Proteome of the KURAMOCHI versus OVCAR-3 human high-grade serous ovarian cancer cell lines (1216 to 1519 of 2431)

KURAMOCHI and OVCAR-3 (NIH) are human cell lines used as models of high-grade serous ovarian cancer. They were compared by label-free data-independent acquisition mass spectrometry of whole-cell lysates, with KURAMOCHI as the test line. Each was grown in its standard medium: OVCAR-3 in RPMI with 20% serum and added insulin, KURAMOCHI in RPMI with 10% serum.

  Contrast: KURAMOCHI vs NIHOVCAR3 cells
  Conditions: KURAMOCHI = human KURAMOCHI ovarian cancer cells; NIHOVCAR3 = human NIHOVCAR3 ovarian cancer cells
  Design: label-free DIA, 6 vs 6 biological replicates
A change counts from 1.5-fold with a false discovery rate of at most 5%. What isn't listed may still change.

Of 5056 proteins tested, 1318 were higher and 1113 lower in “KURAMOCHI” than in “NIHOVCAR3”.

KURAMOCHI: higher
DLAT (Dihydrolipoyllysine-residue acetyltransferase component of pyruvate dehydrogenase complex, mitochondrial): 2.4-fold, 6/6 agree; STRN4 (Striatin-4): 2.4-fold, 6/6 agree; SLC4A2 (Anion exchange protein 2): 2.4-fold, 6/6 agree; ARL8B (ADP-ribosylation factor-like protein 8B): 2.4-fold, 6/6 agree; NNT (NAD(P) transhydrogenase, mitochondrial): 2.4-fold, 6/6 agree; TUFM (Elongation factor Tu, mitochondrial): 2.4-fold, 6/6 agree; AK2 (Adenylate kinase 2, mitochondrial): 2.4-fold, 6/6 agree; BCL10 (B-cell lymphoma/leukemia 10): 2.3-fold, 6/6 agree; TLN2 (Talin-2): 2.3-fold, 6/6 agree; TLN1 (Talin-1): 2.3-fold, 6/6 agree; FKBP9 (Peptidyl-prolyl cis-trans isomerase FKBP9): 2.3-fold, 6/6 agree; VPS26B (Vacuolar protein sorting-associated protein 26B): 2.3-fold, 6/6 agree; ARID1B (AT-rich interactive domain-containing protein 1B): 2.3-fold, 6/6 agree; ARHGAP5 (Rho GTPase-activating protein 5): 2.3-fold, 6/6 agree; CDC42BPA (Serine/threonine-protein kinase MRCK alpha): 2.3-fold, 6/6 agree; CDK5 (Cyclin-dependent kinase 5): 2.3-fold, 6/6 agree; DIAPH1 (Protein diaphanous homolog 1): 2.3-fold, 6/6 agree; INTS14 (Integrator complex subunit 14): 2.3-fold, 4/4 agree; RPA2 (Replication protein A 32 kDa subunit): 2.3-fold, 6/6 agree; LAMB2 (Laminin subunit beta-2): 2.3-fold, 6/6 agree; CAPNS1 (Calpain small subunit 1): 2.3-fold, 6/6 agree.
BPHL (Serine hydrolase BPHL): 2.3-fold, 6/6 agree; PARVB/PARVA (Beta-parvin): 2.3-fold, 6/6 agree; AGO3/AGO2/AGO1 (Protein argonaute-3): 2.3-fold, 6/6 agree; HIBCH (3-hydroxyisobutyryl-CoA hydrolase, mitochondrial): 2.3-fold, 6/6 agree; LARS2 (Leucine--tRNA ligase, mitochondrial): 2.3-fold, 6/6 agree; STRN3 (Striatin-3): 2.3-fold, 6/6 agree; ARL6IP6 (ADP-ribosylation factor-like protein 6-interacting protein 6): 2.3-fold, 6/6 agree; RAP1GDS1 (Rap1 GTPase-GDP dissociation stimulator 1): 2.3-fold, 6/6 agree; AAK1 (AP2-associated protein kinase 1): 2.3-fold, 6/6 agree; PDXDC1 (Pyridoxal-dependent decarboxylase domain-containing protein 1): 2.3-fold, 6/6 agree; UQCRC1 (Cytochrome b-c1 complex subunit 1, mitochondrial): 2.3-fold, 6/6 agree; PIGT (GPI-anchor transamidase component PIGT): 2.3-fold, 6/6 agree; BCS1L (Mitochondrial chaperone BCS1): 2.3-fold, 6/6 agree; APP (Amyloid-beta precursor protein): 2.3-fold, 6/6 agree; RPS6KB2 (Ribosomal protein S6 kinase beta-2): 2.3-fold, 6/6 agree; CAP1 (Adenylyl cyclase-associated protein 1): 2.3-fold, 6/6 agree; BCKDHA (2-oxoisovalerate dehydrogenase subunit alpha, mitochondrial): 2.3-fold, 6/6 agree; CD99L2 (CD99 antigen-like protein 2): 2.3-fold, 6/6 agree; PSG8 (Pregnancy-specific beta-1-glycoprotein 8): 2.3-fold, 4/4 agree; EPS15 (Epidermal growth factor receptor substrate 15): 2.3-fold, 6/6 agree; SARDH (Sarcosine dehydrogenase, mitochondrial): 2.3-fold, 6/6 agree.
SFXN2 (Sideroflexin-2): 2.3-fold, 6/6 agree; PGM1 (Phosphoglucomutase-1): 2.3-fold, 6/6 agree; AKT1 (RAC-alpha serine/threonine-protein kinase): 2.3-fold, 6/6 agree; GDPD5 (Glycerophosphodiester phosphodiesterase domain-containing protein 5): 2.3-fold, 6/6 agree; METTL26 (Methyltransferase-like 26): 2.3-fold, 6/6 agree; DPP7 (Dipeptidyl peptidase 2): 2.2-fold, 6/6 agree; CUL5 (Cullin-5): 2.2-fold, 6/6 agree; ARHGAP35 (Rho GTPase-activating protein 35): 2.2-fold, 6/6 agree; TBC1D10B (TBC1 domain family member 10B): 2.2-fold, 6/6 agree; MAPK14 (Mitogen-activated protein kinase 14): 2.2-fold, 6/6 agree; ARL2BP (ADP-ribosylation factor-like protein 2-binding protein): 2.2-fold, 6/6 agree; PDXP (Chronophin): 2.2-fold, 6/6 agree; SUGT1 (Protein SGT1 homolog): 2.2-fold, 6/6 agree; ADD3 (Gamma-adducin): 2.2-fold, 6/6 agree; MTG2 (Mitochondrial ribosome-associated GTPase 2): 2.2-fold, 6/6 agree; MTDH (Protein LYRIC): 2.2-fold, 6/6 agree; CD63 (CD63 antigen): 2.2-fold, 6/6 agree; FUCA2 (Plasma alpha-L-fucosidase): 2.2-fold, 6/6 agree; HLA-A (HLA class I histocompatibility antigen, A alpha chain): 2.2-fold, 6/6 agree; CNP (2',3'-cyclic-nucleotide 3'-phosphodiesterase): 2.2-fold, 6/6 agree; PSPC1 (Paraspeckle component 1): 2.2-fold, 6/6 agree.
DECR1 (2,4-dienoyl-CoA reductase [(3E)-enoyl-CoA-producing], mitochondrial): 2.2-fold, 6/6 agree; PDLIM2 (PDZ and LIM domain protein 2): 2.2-fold, 6/6 agree; LPP (Lipoma-preferred partner): 2.2-fold, 6/6 agree; AP2A2 (AP-2 complex subunit alpha-2): 2.2-fold, 6/6 agree; EARS2 (Nondiscriminating glutamyl-tRNA synthetase EARS2, mitochondrial): 2.2-fold, 6/6 agree; EIF5A (Eukaryotic translation initiation factor 5A-1): 2.2-fold, 6/6 agree; CEP250 (Centrosome-associated protein CEP250): 2.2-fold, 6/6 agree; NCK2 (Cytoplasmic protein NCK2): 2.2-fold, 6/6 agree; SIGMAR1 (Sigma non-opioid intracellular receptor 1): 2.2-fold, 6/6 agree; NUDT3 (Diphosphoinositol polyphosphate phosphohydrolase 1): 2.2-fold, 6/6 agree; WRNIP1 (ATPase WRNIP1): 2.2-fold, 6/6 agree; PUDP (Pseudouridine-5'-phosphatase): 2.2-fold, 4/4 agree; ZFP36L2 (mRNA decay activator protein ZFP36L2): 2.2-fold, 6/6 agree; QDPR (Dihydropteridine reductase): 2.2-fold, 6/6 agree; SEC31A (Protein transport protein Sec31A): 2.2-fold, 6/6 agree; NDUFAB1 (Acyl carrier protein, mitochondrial): 2.2-fold, 6/6 agree; IL1RAP (Interleukin-1 receptor accessory protein): 2.2-fold, 6/6 agree; RAB1A (Ras-related protein Rab-1A): 2.2-fold, 6/6 agree; PFN1 (Profilin-1): 2.2-fold, 6/6 agree; ILK (Scaffold protein ILK): 2.2-fold, 6/6 agree; TMEM109 (Voltage-gated monoatomic cation channel TMEM109): 2.2-fold, 6/6 agree.
C1QBP (Complement component 1 Q subcomponent-binding protein, mitochondrial): 2.2-fold, 6/6 agree; KIRREL1 (Kin of IRRE-like protein 1): 2.2-fold, 6/6 agree; TONSL (Tonsoku-like protein): 2.2-fold, 6/6 agree; TARS2 (Threonine--tRNA ligase, mitochondrial): 2.2-fold, 6/6 agree; GORASP2 (Golgi reassembly-stacking protein 2): 2.2-fold, 6/6 agree; PPP2R5A (Serine/threonine-protein phosphatase 2A 56 kDa regulatory subunit alpha isoform): 2.2-fold, 6/6 agree; ALPL (Alkaline phosphatase, tissue-nonspecific isozyme): 2.2-fold, 6/6 agree; ARFGAP1 (ADP-ribosylation factor GTPase-activating protein 1): 2.2-fold, 6/6 agree; GGPS1 (Geranylgeranyl pyrophosphate synthase): 2.2-fold, 6/6 agree; TRIO (Triple functional domain protein): 2.2-fold, 6/6 agree; ITSN2 (Intersectin-2): 2.2-fold, 6/6 agree; PREP (Prolyl endopeptidase): 2.2-fold, 6/6 agree; MINDY3 (Ubiquitin carboxyl-terminal hydrolase MINDY-3): 2.2-fold, 4/4 agree; SMS (Spermine synthase): 2.2-fold, 6/6 agree; PITPNA (Phosphatidylinositol transfer protein alpha isoform): 2.2-fold, 6/6 agree; HS2ST1 (Heparan sulfate 2-O-sulfotransferase 1): 2.2-fold, 6/6 agree; TBK1 (Serine/threonine-protein kinase TBK1): 2.2-fold, 6/6 agree; MPDZ (Multiple PDZ domain protein): 2.2-fold, 6/6 agree; BAD (Bcl2-associated agonist of cell death): 2.2-fold, 6/6 agree; ARF5 (ADP-ribosylation factor 5): 2.1-fold, 6/6 agree; EPS15L1 (Epidermal growth factor receptor substrate 15-like 1): 2.1-fold, 6/6 agree.
DERL1 (Derlin-1): 2.1-fold, 6/6 agree; GATD1 (Glutamine amidotransferase-like class 1 domain-containing protein 1): 2.1-fold, 6/6 agree; IPO9 (Importin-9): 2.1-fold, 6/6 agree; ACAT2 (Acetyl-CoA acetyltransferase, cytosolic): 2.1-fold, 6/6 agree; MTFR1L (Mitochondrial fission regulator 1-like): 2.1-fold, 6/6 agree; ALG9 (Alpha-1,2-mannosyltransferase ALG9): 2.1-fold, 5/6 agree; PCYOX1 (Prenylcysteine oxidase 1): 2.1-fold, 6/6 agree; MPZL1 (Myelin protein zero-like protein 1): 2.1-fold, 6/6 agree; TOMM22 (Mitochondrial import receptor subunit TOM22 homolog): 2.1-fold, 6/6 agree; RB1 (Retinoblastoma-associated protein): 2.1-fold, 6/6 agree; PHPT1 (14 kDa phosphohistidine phosphatase): 2.1-fold, 6/6 agree; RABGGTA (Geranylgeranyl transferase type-2 subunit alpha): 2.1-fold, 6/6 agree; ABI2 (Abl interactor 2): 2.1-fold, 6/6 agree; INF2 (Inverted formin-2): 2.1-fold, 6/6 agree; PDIA5 (Protein disulfide-isomerase A5): 2.1-fold, 6/6 agree; STK38 (Serine/threonine-protein kinase 38): 2.1-fold, 6/6 agree; MCFD2 (Multiple coagulation factor deficiency protein 2): 2.1-fold, 6/6 agree; KCTD12 (BTB/POZ domain-containing protein KCTD12): 2.1-fold, 6/6 agree; NECAP2 (Adaptin ear-binding coat-associated protein 2): 2.1-fold, 6/6 agree; PIGU (GPI-anchor transamidase component PIGU): 2.1-fold, 6/6 agree; ADA (Adenosine deaminase): 2.1-fold, 6/6 agree.
ALG6 (Dolichyl pyrophosphate Man9GlcNAc2 alpha-1,3-glucosyltransferase): 2.1-fold, 6/6 agree; SEC24A (Protein transport protein Sec24A): 2.1-fold, 6/6 agree; KHDRBS3 (KH domain-containing, RNA-binding, signal transduction-associated protein 3): 2.1-fold, 6/6 agree; ZMAT2 (Zinc finger matrin-type protein 2): 2.1-fold, 6/6 agree; DDX17 (Probable ATP-dependent RNA helicase DDX17): 2.1-fold, 6/6 agree; MPST (3-mercaptopyruvate sulfurtransferase): 2.1-fold, 6/6 agree; PUF60 (Poly(U)-binding-splicing factor PUF60): 2.1-fold, 6/6 agree; GET3 (ATPase GET3): 2.1-fold, 6/6 agree; SAE1 (SUMO-activating enzyme subunit 1): 2.1-fold, 6/6 agree; PAWR (PRKC apoptosis WT1 regulator protein): 2.1-fold, 6/6 agree; JAK1 (Tyrosine-protein kinase JAK1): 2.1-fold, 5/6 agree; SH3GL1 (Endophilin-A2): 2.1-fold, 6/6 agree; ARL6IP5 (PRA1 family protein 3): 2.1-fold, 6/6 agree; STX7 (Syntaxin-7): 2.1-fold, 6/6 agree; COL4A2 (Collagen alpha-2(IV) chain): 2.1-fold, 6/6 agree; SPTBN1 (Spectrin beta chain, non-erythrocytic 1): 2.1-fold, 6/6 agree; PDS5B (Sister chromatid cohesion protein PDS5 homolog B): 2.1-fold, 6/6 agree; TBC1D9B (TBC1 domain family member 9B): 2.1-fold, 6/6 agree; GCDH (Glutaryl-CoA dehydrogenase, mitochondrial): 2.1-fold, 6/6 agree; PRCP (Lysosomal Pro-X carboxypeptidase): 2.1-fold, 6/6 agree; IQGAP1 (Ras GTPase-activating-like protein IQGAP1): 2.1-fold, 6/6 agree.
GATC (Glutamyl-tRNA(Gln) amidotransferase subunit C, mitochondrial): 2.1-fold, 6/6 agree; FABP3 (Fatty acid-binding protein, heart): 2.1-fold, 6/6 agree; PTPRF (Receptor-type tyrosine-protein phosphatase F): 2.1-fold, 6/6 agree; RAP1GAP (Rap1 GTPase-activating protein 1): 2.1-fold, 6/6 agree; FKBP15 (FK506-binding protein 15): 2.1-fold, 6/6 agree.

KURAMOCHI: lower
LDHB (L-lactate dehydrogenase B chain): 2.1-fold, 6/6 agree; DCAF16 (DDB1- and CUL4-associated factor 16): 2.1-fold, 4/4 agree; RAB7A (Ras-related protein Rab-7a): 2.1-fold, 6/6 agree; NOL10 (Nucleolar protein 10): 2.1-fold, 6/6 agree; TMX2 (Thioredoxin-related transmembrane protein 2): 2.1-fold, 6/6 agree; ZCCHC8 (Zinc finger CCHC domain-containing protein 8): 2.1-fold, 6/6 agree; CDK7 (Cyclin-dependent kinase 7): 2.1-fold, 6/6 agree; NDUFS8 (NADH dehydrogenase [ubiquinone] iron-sulfur protein 8, mitochondrial): 2.1-fold, 6/6 agree; TMPO (Lamina-associated polypeptide 2, isoform alpha): 2.1-fold, 6/6 agree; PSMC1 (26S proteasome regulatory subunit 4): 2.1-fold, 6/6 agree; TRIM26 (Tripartite motif-containing protein 26): 2.1-fold, 6/6 agree; NFIB (Nuclear factor 1 B-type): 2.1-fold, 6/6 agree; SNX4 (Sorting nexin-4): 2.1-fold, 6/6 agree; THOC2 (THO complex subunit 2): 2.1-fold, 6/6 agree; SHOC2 (Leucine-rich repeat protein SHOC-2): 2.1-fold, 6/6 agree; PTPN2 (Tyrosine-protein phosphatase non-receptor type 2): 2.1-fold, 2/2 agree; SRP54 (Signal recognition particle subunit SRP54): 2.1-fold, 6/6 agree; TMED3 (Transmembrane emp24 domain-containing protein 3): 2.1-fold, 4/4 agree; NOVA1 (RNA-binding protein Nova-1): 2.1-fold, 6/6 agree; SMG8 (Nonsense-mediated mRNA decay factor SMG8): 2.1-fold, 6/6 agree; SMNDC1 (Survival of motor neuron-related-splicing factor 30): 2.1-fold, 6/6 agree; UTP14A (U3 small nucleolar RNA-associated protein 14 homolog A): 2.1-fold, 6/6 agree; SLC67A1 (Solute carrier family 67 member A1): 2.1-fold, 6/6 agree; DDX20 (Probable ATP-dependent RNA helicase DDX20): 2.1-fold, 4/4 agree; BYSL (Bystin): 2.1-fold, 6/6 agree; IGF2BP3 (Insulin-like growth factor 2 mRNA-binding protein 3): 2.1-fold, 6/6 agree.
SURF6 (Surfeit locus protein 6): 2.1-fold, 5/5 agree; RFK (Riboflavin kinase): 2.1-fold, 2/2 agree; HUWE1 (E3 ubiquitin-protein ligase HUWE1): 2.1-fold, 6/6 agree; GNPNAT1 (Glucosamine 6-phosphate N-acetyltransferase): 2.1-fold, 6/6 agree; SUPT6H (Transcription elongation factor SPT6): 2.1-fold, 6/6 agree; POLR3D (DNA-directed RNA polymerase III subunit RPC4): 2.1-fold, 6/6 agree; SMARCA5 (SWI/SNF-related matrix-associated actin-dependent regulator of chromatin subfamily A member 5): 2.1-fold, 6/6 agree; GAB2 (GRB2-associated-binding protein 2): 2.1-fold, 6/6 agree; IRF2BPL (Probable E3 ubiquitin-protein ligase IRF2BPL): 2.1-fold, 6/6 agree; GOLM2 (Protein GOLM2): 2-fold, 6/6 agree; EXD2 (Exonuclease 3'-5' domain-containing protein 2): 2-fold, 5/5 agree; YLPM1 (YLP motif-containing protein 1): 2-fold, 6/6 agree; CUSTOS (Protein CUSTOS): 2-fold, 5/5 agree; INTS6 (Integrator complex subunit 6): 2-fold, 4/4 agree; GMPS (GMP synthase [glutamine-hydrolyzing]): 2-fold, 6/6 agree; EPS8L2 (Epidermal growth factor receptor kinase substrate 8-like protein 2): 2-fold, 6/6 agree; PAK4 (Serine/threonine-protein kinase PAK 4): 2-fold, 6/6 agree; PSMD2 (26S proteasome non-ATPase regulatory subunit 2): 2-fold, 6/6 agree; IMP3 (U3 small nucleolar ribonucleoprotein protein IMP3): 2-fold, 6/6 agree; SRP68 (Signal recognition particle subunit SRP68): 2-fold, 6/6 agree; DHX30 (ATP-dependent RNA helicase DHX30): 2-fold, 6/6 agree; NADSYN1 (Glutamine-dependent NAD(+) synthetase): 2-fold, 5/5 agree; TLE3 (Transducin-like enhancer protein 3): 2-fold, 6/6 agree; SRP72 (Signal recognition particle subunit SRP72): 2-fold, 6/6 agree; NDUFA9 (NADH dehydrogenase [ubiquinone] 1 alpha subcomplex subunit 9, mitochondrial): 2-fold, 6/6 agree; EIF2A (Eukaryotic translation initiation factor 2A): 2-fold, 6/6 agree.
UNC119B (Protein unc-119 homolog B): 2-fold, 6/6 agree; VPS13A (Intermembrane lipid transfer protein VPS13A): 2-fold, 6/6 agree; MYO10 (Unconventional myosin-X): 2-fold, 6/6 agree; SCAF4 (SR-related and CTD-associated factor 4): 2-fold, 6/6 agree; SYNJ2BP (Synaptojanin-2-binding protein): 2-fold, 6/6 agree; UBQLN4 (Ubiquilin-4): 2-fold, 6/6 agree; NUBP2 (Cytosolic Fe-S cluster assembly factor NUBP2): 2-fold, 6/6 agree; MED23 (Mediator of RNA polymerase II transcription subunit 23): 2-fold, 6/6 agree; CLDN3 (Claudin-3): 2-fold, 6/6 agree; CHORDC1 (Cysteine and histidine-rich domain-containing protein 1): 2-fold, 6/6 agree; ZNF280C (Zinc finger protein 280C): 2-fold, 6/6 agree; IMP4 (U3 small nucleolar ribonucleoprotein protein IMP4): 2-fold, 4/5 agree; AAR2 (Protein AAR2 homolog): 2-fold, 5/5 agree; KIF21A (Kinesin-like protein KIF21A): 2-fold, 5/6 agree; RRP15 (RRP15-like protein): 2-fold, 6/6 agree; STRBP (Spermatid perinuclear RNA-binding protein): 2-fold, 6/6 agree; CSNK1D (Casein kinase I isoform delta): 2-fold, 6/6 agree; PPP4C (Serine/threonine-protein phosphatase 4 catalytic subunit): 2-fold, 6/6 agree; SCEL (Sciellin): 2-fold, 6/6 agree; UAP1L1 (UDP-N-acetylhexosamine pyrophosphorylase-like protein 1): 2-fold, 3/3 agree; ZNRD2 (Protein ZNRD2): 2-fold, 6/6 agree; AUP1 (Lipid droplet-regulating VLDL assembly factor AUP1): 2-fold, 6/6 agree; GART (Trifunctional purine biosynthetic protein adenosine-3): 2-fold, 6/6 agree; THBS1 (Thrombospondin-1): 2-fold, 5/6 agree; PAF1 (RNA polymerase II-associated factor 1 homolog): 2-fold, 6/6 agree; PPP4R3B/PPP4R3A (Serine/threonine-protein phosphatase 4 regulatory subunit 3B): 2-fold, 6/6 agree.
DNMT1 (DNA (cytosine-5)-methyltransferase 1): 2-fold, 6/6 agree; TUBB2A/TUBB2B (Tubulin beta-2A chain): 2-fold, 6/6 agree; ALG1 (Chitobiosyldiphosphodolichol beta-mannosyltransferase): 2-fold, 5/5 agree; LRRFIP2 (Leucine-rich repeat flightless-interacting protein 2): 2-fold, 5/5 agree; DNAJA1 (DnaJ homolog subfamily A member 1): 2-fold, 6/6 agree; SDF2L1 (Stromal cell-derived factor 2-like protein 1): 2-fold, 5/5 agree; DIP2B (Disco-interacting protein 2 homolog B): 2-fold, 6/6 agree; PARP9 (Protein mono-ADP-ribosyltransferase PARP9): 2-fold, 6/6 agree; DHX29 (ATP-dependent RNA helicase DHX29): 2-fold, 5/5 agree; PTPN6 (Tyrosine-protein phosphatase non-receptor type 6): 2-fold, 6/6 agree; HMGA2 (High mobility group protein HMGI-C): 2-fold, 6/6 agree; HSPA13 (Heat shock 70 kDa protein 13): 2-fold, 6/6 agree; TRUB1 (Pseudouridylate synthase TRUB1): 2-fold, 3/3 agree; NCOR1 (Nuclear receptor corepressor 1): 2-fold, 5/5 agree; QTRT2 (Queuine tRNA-ribosyltransferase accessory subunit 2): 2-fold, 6/6 agree; SYAP1 (Synapse-associated protein 1): 2-fold, 6/6 agree; VAMP7 (Vesicle-associated membrane protein 7): 2-fold, 6/6 agree; NSDHL (Sterol-4-alpha-carboxylate 3-dehydrogenase, decarboxylating): 2-fold, 6/6 agree; RNASEH2B (Ribonuclease H2 subunit B): 2-fold, 6/6 agree; MTHFS (5-formyltetrahydrofolate cyclo-ligase): 2-fold, 6/6 agree; AP1G2 (AP-1 complex subunit gamma-like 2): 2-fold, 4/4 agree; MTREX (Exosome RNA helicase MTR4): 2-fold, 6/6 agree; ZBTB21 (Zinc finger and BTB domain-containing protein 21): 2-fold, 5/5 agree; GLB1 (Beta-galactosidase): 2-fold, 6/6 agree; LXN (Latexin): 2-fold, 6/6 agree; EDC3 (Enhancer of mRNA-decapping protein 3): 2-fold, 4/5 agree.
XIAP (E3 ubiquitin-protein ligase XIAP): 1.9-fold, 5/5 agree; MAP2K3 (Dual specificity mitogen-activated protein kinase kinase 3): 1.9-fold, 6/6 agree; PPP4R2 (Serine/threonine-protein phosphatase 4 regulatory subunit 2): 1.9-fold, 6/6 agree; URB2 (Unhealthy ribosome biogenesis protein 2 homolog): 1.9-fold, 6/6 agree; GMFB (Glia maturation factor beta): 1.9-fold, 6/6 agree; C19orf12 (Protein C19orf12): 1.9-fold, 6/6 agree; CTR9 (RNA polymerase-associated protein CTR9 homolog): 1.9-fold, 6/6 agree; NAA15 (N-alpha-acetyltransferase 15, NatA auxiliary subunit): 1.9-fold, 6/6 agree; PBDC1 (Protein PBDC1): 1.9-fold, 6/6 agree; WDR48 (WD repeat-containing protein 48): 1.9-fold, 6/6 agree; L1CAM (Neural cell adhesion molecule L1): 1.9-fold, 6/6 agree; TXNRD1 (Thioredoxin reductase 1, cytoplasmic): 1.9-fold, 6/6 agree; KIF13B (Kinesin-like protein KIF13B): 1.9-fold, 2/2 agree; VPS29 (Vacuolar protein sorting-associated protein 29): 1.9-fold, 6/6 agree; NPLOC4 (Nuclear protein localization protein 4 homolog): 1.9-fold, 6/6 agree; ATR (Serine/threonine-protein kinase ATR): 1.9-fold, 2/2 agree; ZFYVE16 (Zinc finger FYVE domain-containing protein 16): 1.9-fold, 5/5 agree; TSTD1 (Thiosulfate:glutathione sulfurtransferase): 1.9-fold, 6/6 agree; WWTR1 (WW domain-containing transcription regulator protein 1): 1.9-fold, 6/6 agree; NIFK (MKI67 FHA domain-interacting nucleolar phosphoprotein): 1.9-fold, 6/6 agree; PRSS23 (Serine protease 23): 1.9-fold, 5/5 agree; CNBP (CCHC-type zinc finger nucleic acid binding protein): 1.9-fold, 6/6 agree; RAB11FIP1 (Rab11 family-interacting protein 1): 1.9-fold, 4/4 agree; FAM98B (Protein FAM98B): 1.9-fold, 6/6 agree; TOR1A (Torsin-1A): 1.9-fold, 5/5 agree; NOC4L (Nucleolar complex protein 4 homolog): 1.9-fold, 5/6 agree.
DHX40 (Probable ATP-dependent RNA helicase DHX40): 1.9-fold, 4/4 agree; NDUFAF4 (NADH dehydrogenase [ubiquinone] 1 alpha subcomplex assembly factor 4): 1.9-fold, 3/3 agree; YWHAQ (14-3-3 protein theta): 1.9-fold, 6/6 agree; PRKAG1 (5'-AMP-activated protein kinase subunit gamma-1): 1.9-fold, 6/6 agree; DBR1 (Lariat debranching enzyme): 1.9-fold, 4/4 agree; VMP1 (Vacuole membrane protein 1): 1.9-fold, 5/5 agree; PPIB (Peptidyl-prolyl cis-trans isomerase B): 1.9-fold, 6/6 agree; SMN1 (Survival motor neuron protein): 1.9-fold, 6/6 agree; CDK1 (Cyclin-dependent kinase 1): 1.9-fold, 6/6 agree; CGGBP1 (CGG triplet repeat-binding protein 1): 1.9-fold, 6/6 agree; NDUFB4 (NADH dehydrogenase [ubiquinone] 1 beta subcomplex subunit 4): 1.9-fold, 6/6 agree; ERAP1 (Endoplasmic reticulum aminopeptidase 1): 1.9-fold, 5/5 agree; UTP3 (Something about silencing protein 10): 1.9-fold, 6/6 agree; RAB9A (Ras-related protein Rab-9A): 1.9-fold, 5/5 agree; PAAF1 (Proteasomal ATPase-associated factor 1): 1.9-fold, 6/6 agree; DDX41 (Probable ATP-dependent RNA helicase DDX41): 1.9-fold, 5/5 agree; VPS4B (Vacuolar protein sorting-associated protein 4B): 1.9-fold, 6/6 agree; DCUN1D1 (DCN1-like protein 1): 1.9-fold, 6/6 agree; USP39 (Ubiquitin carboxyl-terminal hydrolase 39): 1.9-fold, 6/6 agree; CDKN2AIPNL (CDKN2AIP N-terminal-like protein): 1.9-fold, 5/5 agree; IKBKB (Inhibitor of nuclear factor kappa-B kinase subunit beta): 1.9-fold, 6/6 agree; POLR2J (DNA-directed RNA polymerase II subunit RPB11-a): 1.9-fold, 6/6 agree.